## Mettl17 (Methyltransferase-like 17) in Rattus norvegicus

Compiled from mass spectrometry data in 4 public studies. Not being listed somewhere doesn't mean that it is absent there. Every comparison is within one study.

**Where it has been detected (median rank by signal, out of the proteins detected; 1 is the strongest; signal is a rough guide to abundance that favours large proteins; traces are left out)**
• heart left ventricle [#2400 of 3400 (1 study)]
• heart [#3700 of 6500 (2 studies, 3200 to 4100)]
• INS-1E cells [#6900 of 10000 (1 study)]

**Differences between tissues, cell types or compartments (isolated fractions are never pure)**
• membrane fraction vs total lysate, in Rattus norvegicus INS-1E cells: 2.1-fold higher (n=3)